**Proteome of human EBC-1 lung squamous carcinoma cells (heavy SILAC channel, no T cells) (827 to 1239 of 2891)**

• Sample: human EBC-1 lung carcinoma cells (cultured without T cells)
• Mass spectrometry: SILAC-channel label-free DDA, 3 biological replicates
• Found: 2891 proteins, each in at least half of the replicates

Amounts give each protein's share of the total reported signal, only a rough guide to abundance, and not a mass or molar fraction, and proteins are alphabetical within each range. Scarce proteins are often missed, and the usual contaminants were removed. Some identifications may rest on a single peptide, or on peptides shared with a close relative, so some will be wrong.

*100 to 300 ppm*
• ABRACL
• ACAT1
• ACLY
• ACP1
• AFG3L2
• AKAP8
• AKAP8L
• AKR1B1
• AP2B1
• API5
• APRT
• ARCN1
• ARL3
• ARPC5
• ARPP19
• ATOX1
• ATP5PO
• ATP6V1G1
• BACC1
• BCCIP
• BET1
• CAND1
• CAP1
• CBR3
• CBX1
• CD2AP
• CDH2
• CDKN1B
• CETN2
• CHCHD2/CHCHD2P9
• CISD2
• CNPY3
• COPS4
• COPS7B
• COQ9
• COX6A1
• CPSF6
• CTNNBL1
• CWC15
• CZIB
• DDOST
• DIABLO
• DNAJA1
• DNAJA2
• DNAJB1
• DR1
• DYNC1H1
• ECH1
• EDC4
• EHD1
• EIF2S2
• EIF3B
• EIF3I
• EIF4A3
• ELAVL1
• ERLIN2
• EXOSC6
• FIS1
• FKBP2
• FTO
• GCC2
• GNB2
• GNG10
• GNG12
• GOLGA5
• GSTK1
• HEXA
• HEXB
• HEXIM1
• HGS
• HNRNPUL1
• HSD17B10
• HYPK
• IGF2BP3
• IPO7
• IRF2BP2
• ITGA3
• KARS1
• KPNA4
• LAMP2
• LAMTOR5
• LETM1
• LMTK2
• LSM3
• LUC7L3
• LYPLA2
• MAD1L1
• MAP4
• MCAM
• MCM7
• MDH1
• METAP1
• METAP2
• MFAP1
• MGST1
• MIA2
• MLEC
• MPHOSPH10
• MRPL49
• MRPL50
• MRPL53
• MRPS22
• MRPS31
• MVP
• MYG1
• NAPG
• NCEH1
• NDRG3
• NDUFAF2
• NDUFS1
• NDUFS8
• NDUFV2
• NEDD8-MDP1
• NELFA
• NFKBIE
• NOP16
• NPTN
• NSDHL
• NUDT9
• NUFIP2
• NUP43
• NUP58
• NUP93
• OLA1
• OSTF1
• P4HA2
• PAF1
• PALS1
• PDHB
• PDHX
• PFDN1
• PFDN6
• PFKP
• PGLS
• PLOD2
• POLE3
• POLR1C
• POLR2C
• PPID
• PPM1A
• PPP1R2/PPP1R2B
• PPP4R2
• PPT1
• PQBP1
• PRPF40A
• PRR14L
• PSMA1
• PSMA6
• PSMB7
• PSMC2
• PSMC5
• PSMD13
• PSME3IP1
• PVR
• RAB14
• RAB2A
• RAE1
• RAP1B/RAP1BL
• RARS1
• RBM10
• RBM14
• RBM39
• RCC2
• REXO2
• RHOC
• RNPS1
• RPA2
• RPL10A
• RPL11
• RPL22
• RPS14
• RPS7
• RTCB
• RTN3
• RUVBL2
• SAP18
• SCO1
• SCOC
• SEC13
• SEPTIN11
• SERPINB1
• SF3B4
• SH3GLB2
• SLC25A13
• SLC25A3
• SMARCC2
• SNRPF
• SNX12
• SP140L
• SQOR
• SQSTM1
• SSRP1
• STIM1
• STX8
• SUCLG2
• SUMO1
• SUPT16H
• TARDBP
• TJP1
• TMED1
• TOMM6
• TOR1AIP2
• TRA2B
• TRAP1
• TRAPPC3
• TRIP10
• TTC1
• TUBA1C
• TUBB3
• TUBB6
• TXLNA
• UCHL5
• UQCC2
• UQCRC2
• USP7
• VAMP3
• VASP
• VPS35
• WDR1
• WFDC2
• XPO1
• ZC3H14
• ZPR1

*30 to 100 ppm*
• AATF
• ABI1
• ADIRF
• AHSA1
• AIFM1
• ALDOB
• APEX1
• ATAD3A
• ATP2B4
• ATP6V1E1
• ATP6V1F
• BAX
• BCL9L
• BID
• BPNT1
• BUD13
• CACYBP
• CALD1
• CAPZA1
• CCAR2
• CCDC12
• CCDC9B
• CCT7
• CD109
• CD2BP2
• CD74
• CDKN2AIPNL
• CFL2
• CHCHD4
• CHLSN
• CHMP5
• CIAO2B
• CIB1
• COPB2
• COPS2
• COPS8
• COPZ1
• CPNE1
• DBT
• DCPS
• DDAH2
• DDX1
• DERPC
• DLAT
• DNAJB12
• DNAJC5
• DNASE2
• DOHH
• DRAP1
• DYNLL2
• EIF3A
• ENOPH1
• ERGIC3
• ESF1
• ETHE1
• F11R
• FADD
• FAHD1
• FKBP9
• FOXK1
• FXN
• GGH
• GMPS
• GNAI2
• GNG5
• GOLM1
• GPD2
• GPRC5A
• GPX1
• GTF2A1
• GTF2I
• GYG1
• HDGFL2
• HK1
• HLA-H
• HSD17B4
• HSDL2
• HSP90AB2P
• IDI1
• IGBP1
• KATNAL2
• KPNA2
• LAD1
• LAMB1
• LARP1
• LEO1
• LSM5
• LSM6
• LUZP1
• LZIC
• MAP2K1
• MCM5
• MINPP1
• MPST
• MRPL17
• MRPL40
• MRPL43
• MRPL46
• MYL1/MYL3
• NAGA
• NARS1
• NAXE
• NCBP3
• NDUFB7
• NDUFS6
• NELFCD
• NMES1
• NOMO3/NOMO2
• NTMT1
• NUDCD2
• OGDH
• P3H1
• PAICS
• PARP1
• PCBD1
• PEX14
• PFDN4
• PGD
• PGM1
• PHF5A
• PKP3
• PLBD2
• PMPCA
• PNPO
• PON2
• PPFIBP1
• PPIE
• PPIH
• PPP1CA
• PPP1R7
• PSMA3
• PSMA4
• PSMB1
• PSMB6
• PSMD7
• PTMS
• PUF60
• PYM1
• RAC2
• RALY
• RBM42
• RIDA
• RING1
• RPA1
• RPL23
• RPL29
• RPL30
• RPL9
• RPS13
• RPS27
• SART3
• SDF2L1
• SDHB
• SEPTIN7
• SFXN1
• SLC25A24
• SLC2A1
• SMC1A
• SMC3
• SNRPA
• SNRPD3
• SPAG9
• SPR
• SRXN1
• STAM
• STX4
• TATDN1
• TLN1
• TMED5
• TMEM165
• TMX1
• TNPO1
• TOM1
• TOMM22
• TOMM40
• TPBG
• UBA2
• UBAP2
• UBE2H
• UBE2L6
• UBE2V1
• UGGT1
• UTP14A
• VDAC3
• WASHC2A
• WTAP
• YARS1
• ZC3H18
• ZCCHC8
• ZNRD2